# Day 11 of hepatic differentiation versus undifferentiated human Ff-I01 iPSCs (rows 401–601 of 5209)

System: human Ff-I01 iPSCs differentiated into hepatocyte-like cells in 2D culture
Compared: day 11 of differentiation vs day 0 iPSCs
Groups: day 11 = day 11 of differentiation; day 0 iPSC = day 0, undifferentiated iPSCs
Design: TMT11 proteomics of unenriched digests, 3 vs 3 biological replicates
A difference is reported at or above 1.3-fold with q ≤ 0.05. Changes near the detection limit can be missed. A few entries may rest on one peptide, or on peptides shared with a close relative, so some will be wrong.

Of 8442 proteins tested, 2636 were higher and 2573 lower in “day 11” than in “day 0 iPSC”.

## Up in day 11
Gene name,Accession,Fold change,Replicates agreeing
A1CF,Q9NQ94,7.2-fold,3/3
CBX8,Q9HC52,7.2-fold,3/3
ALDH2,P05091,7.1-fold,3/3
STX3,Q13277,7.1-fold,3/3
MACROH2A2,Q9P0M6,7.1-fold,3/3
SLC5A9,Q2M3M2,7.1-fold,2/2
DNAJC25,Q9H1X3,7-fold,3/3
CDKN1C,P49918,7-fold,3/3
SLC36A1,E5RHG5,7-fold,3/3
KLK6,Q92876,7-fold,2/2
SLC46A1,C9JSZ2,7-fold,3/3
FMO1,Q01740,6.9-fold,3/3
RNF128,Q8TEB7,6.8-fold,3/3
CADM1,Q9BY67,6.8-fold,3/3
MYORG,Q6NSJ0,6.8-fold,3/3
TSPAN14,Q8NG11,6.8-fold,3/3
SOWAHB,A6NEL2,6.7-fold,2/2
PON2,G3V1K3,6.7-fold,3/3
ACOX3,O15254,6.7-fold,3/3
FKBP9,O95302,6.7-fold,3/3
SLC16A3,O15427,6.7-fold,3/3
NXNL1,M0R296,6.6-fold,3/3
ACSL1,P33121,6.6-fold,3/3
CREB3L3,Q68CJ9,6.5-fold,3/3
SSR1,P43307,6.5-fold,3/3
FZD6,O60353,6.5-fold,3/3
GNS,H7C3P4,6.5-fold,3/3
HSPA12B,Q96MM6,6.5-fold,3/3
RNF17,Q9BXT8,6.5-fold,3/3
PROS1,P07225,6.4-fold,3/3
DACT2,Q5SW24,6.4-fold,3/3
SLC7A7,Q9UM01,6.4-fold,3/3
RHOC,Q5JR08,6.4-fold,3/3
TMEM120A,Q9BXJ8,6.4-fold,3/3
AGPAT1,Q99943,6.4-fold,3/3
SFT2D2,Q5TIH2,6.4-fold,2/2
SYNE3,Q6ZMZ3,6.4-fold,3/3
ZNF512B,Q96KM6,6.3-fold,3/3
ABCC6,O95255,6.3-fold,3/3
POMC,P01189,6.3-fold,3/3
CAMK2D,D6R938,6.3-fold,3/3
PHC2,B3KPJ4,6.3-fold,3/3
SLC35D2,Q5VZJ2,6.3-fold,2/2
SPARC,P09486,6.2-fold,3/3
LMF2,Q9BU23,6.2-fold,3/3
PRXL2A,Q9BRX8,6.2-fold,3/3
MAN2A2,P49641,6.2-fold,3/3
PLXNA3,P51805,6.1-fold,3/3
SEMA4G,Q9NTN9,6.1-fold,3/3
TAPT1,Q6NXT6,6.1-fold,3/3
SURF4,Q5T8U5,6.1-fold,3/3
CLSTN3,Q9BQT9,6.1-fold,3/3
ESRRG,P62508,6.1-fold,3/3
ALDH5A1,P51649,6.1-fold,3/3
PIGN,O95427,6.1-fold,3/3
OCLN,Q16625,6-fold,3/3
EPHA4,P54764,6-fold,3/3
PURA,Q00577,6-fold,3/3
ARR3,P36575,6-fold,3/3
HP1BP3,Q5SSJ5,6-fold,3/3
ENPEP,Q07075,6-fold,3/3
KCNK1,O00180,6-fold,3/3
DNMBP,Q5SVK8,5.9-fold,3/3
P3H2,Q8IVL5,5.9-fold,3/3
EPT1,C9JAG1,5.9-fold,3/3
TSKU,Q8WUA8,5.9-fold,3/3
YIPF5,Q969M3,5.9-fold,3/3
ABHD6,Q9BV23,5.9-fold,3/3
ERRFI1,Q9UJM3,5.9-fold,3/3
PROM1,O43490,5.8-fold,3/3
SLC25A44,E9PGQ0,5.8-fold,3/3
FGFR4,P22455,5.8-fold,3/3
STEAP1,Q9UHE8,5.8-fold,2/2
SIAE,Q9HAT2,5.8-fold,3/3
CMTM4,J3QRP2,5.8-fold,3/3
FBN2,P35556,5.8-fold,3/3
BCAP31,P51572,5.8-fold,3/3
HPN,B7Z1L4,5.8-fold,3/3
SLC49A4,Q96SL1,5.7-fold,3/3
PAQR7,Q86WK9,5.7-fold,3/3
RTN1,Q16799,5.7-fold,3/3
SEC61G,P60059,5.7-fold,3/3
RHOBTB3,O94955,5.7-fold,3/3
DGAT1,O75907,5.7-fold,3/3
COL2A1,P02458,5.7-fold,3/3
APLP2,Q06481,5.7-fold,3/3
CCDC40,Q4G0X9,5.7-fold,3/3
EPCAM,B5MCA4,5.6-fold,3/3
FAAH,O00519,5.6-fold,3/3
CKAP4,Q07065,5.6-fold,3/3
TMEM41A,H7BXL1,5.6-fold,3/3
ST3GAL1,Q11201,5.6-fold,3/3
ITPKA,P23677,5.6-fold,3/3
HNF1A,F5H0K0,5.6-fold,3/3
TRIQK,E5RG44,5.6-fold,3/3
GMPR,P36959,5.6-fold,3/3
TMEM63A,O94886,5.6-fold,3/3
ST8SIA4,Q92187,5.6-fold,3/3
IRX6,P78412,5.6-fold,2/2
SPPL2A,H0YNA7,5.6-fold,3/3
SEMA6D,Q8NFY4,5.5-fold,3/3

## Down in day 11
Symbol,Accession,Fold change,Replicates agreeing
SEPHS1,P49903,5-fold,3/3
NCAPD2,Q15021,5-fold,3/3
ADSL,P30566,5-fold,3/3
HSPB8,Q9UJY1,5-fold,3/3
SPRY4,Q9C004,5-fold,2/2
RFLNB,Q8N5W9,5-fold,2/2
TARS1,P26639,5-fold,3/3
IPO4,Q8TEX9,4.9-fold,3/3
AIF1L,Q9BQI0,4.9-fold,3/3
CBFA2T2,O43439,4.9-fold,2/2
GTSE1,Q9NYZ3,4.9-fold,3/3
POLE2,P56282,4.9-fold,3/3
PTGR2,Q8N8N7,4.9-fold,3/3
RBPMS,F5H357,4.9-fold,3/3
ZWILCH,Q9H900,4.9-fold,3/3
MCM3,P25205,4.9-fold,3/3
CBS,P35520,4.8-fold,3/3
HSPBP1,Q9NZL4,4.8-fold,3/3
GMPS,P49915,4.8-fold,3/3
WDR4,P57081,4.8-fold,3/3
SMYD5,Q6GMV2,4.8-fold,3/3
ARHGAP19,C9IZI4,4.8-fold,3/3
SORCS2,B5MED8,4.8-fold,2/2
ADSS2,P30520,4.8-fold,3/3
QTRT1,Q9BXR0,4.7-fold,3/3
TDRP,Q86YL5,4.7-fold,3/3
EIF5A,P63241,4.7-fold,3/3
FAM83D,Q9H4H8,4.7-fold,3/3
CDK1,P06493,4.7-fold,3/3
UBR7,Q8N806,4.7-fold,3/3
FRAT2,O75474,4.7-fold,2/2
WDR62,O43379,4.7-fold,3/3
KIAA1143,Q96AT1,4.7-fold,3/3
TCF12,Q99081,4.6-fold,3/3
ATIC,P31939,4.6-fold,3/3
ACBD6,Q9BR61,4.6-fold,3/3
FABP7,O15540,4.6-fold,3/3
ZMAT4,E5RIF5,4.6-fold,2/2
WDHD1,O75717,4.6-fold,3/3
HMGN5,Q5JSL0,4.6-fold,3/3
NRD1,B1AKJ5,4.6-fold,3/3
DHPS,P49366,4.6-fold,3/3
PRXL2B,Q8TBF2,4.6-fold,3/3
CUEDC2,Q9H467,4.6-fold,3/3
PROCR,Q9UNN8,4.6-fold,3/3
CHEK2,O96017,4.6-fold,3/3
MCM5,P33992,4.5-fold,3/3
ARHGEF4,Q9NR80,4.5-fold,3/3
DOHH,Q9BU89,4.5-fold,3/3
NDRG4,B7Z9X4,4.5-fold,3/3
HELLS,Q9NRZ9,4.5-fold,3/3
SLC29A1,Q99808,4.5-fold,3/3
PUS7,Q96PZ0,4.5-fold,3/3
C19orf66,K7EML3,4.5-fold,3/3
SORD,Q00796,4.5-fold,3/3
CENPF,P49454,4.5-fold,3/3
NASP,P49321,4.5-fold,3/3
IPO5,O00410,4.4-fold,3/3
NBEA,Q5T321,4.4-fold,3/3
AARS1,P49588,4.4-fold,3/3
RAD51,Q06609,4.4-fold,3/3
ASF1B,Q9NVP2,4.4-fold,3/3
CLNS1A,P54105,4.4-fold,3/3
PDK1,Q15118,4.4-fold,3/3
OSBPL1A,Q9BXW6,4.4-fold,3/3
ALDOA,P04075,4.4-fold,3/3
PSRC1,Q5T2Z1,4.4-fold,3/3
DBI,P07108,4.4-fold,3/3
CPNE2,Q96FN4,4.4-fold,3/3
C1orf226,A1L170,4.3-fold,3/3
MCM8,Q9UJA3,4.3-fold,2/2
DPYSL3,Q14195,4.3-fold,3/3
NCAPH,E9PHA2,4.3-fold,3/3
CAD,F8VPD4,4.3-fold,3/3
RNF114,Q9Y508,4.3-fold,3/3
TTF2,Q9UNY4,4.3-fold,3/3
CDKN2AIPNL,Q96HQ2,4.3-fold,3/3
PTBP2,Q9UKA9,4.3-fold,3/3
TGFB1I1,O43294,4.2-fold,3/3
PRMT1,Q99873,4.2-fold,3/3
KLRG2,A4D1S0,4.2-fold,3/3
NUDT1,P36639,4.2-fold,3/3
STK39,Q9UEW8,4.2-fold,3/3
AURKA,O14965,4.2-fold,3/3
GSTT1,P30711,4.2-fold,3/3
CFAP298,P57076,4.2-fold,3/3
TSEN2,C9J7Z4,4.2-fold,3/3
TATDN1,Q6P1N9,4.2-fold,3/3
NUBP1,P53384,4.2-fold,3/3
ADSS1,Q8N142,4.1-fold,3/3
TKT,P29401,4.1-fold,3/3
RCC2,Q9P258,4.1-fold,3/3
PSMG4,D6RB92,4.1-fold,3/3
FOXO1,Q12778,4.1-fold,2/2
PCNA,P12004,4.1-fold,3/3
NCAPG,Q9BPX3,4.1-fold,3/3
SLC2A1,P11166,4.1-fold,3/3
PLEKHG4B,Q96PX9,4.1-fold,3/3
PPP2CA,P67775,4.1-fold,3/3
KIAA0368,J3KN16,4.1-fold,3/3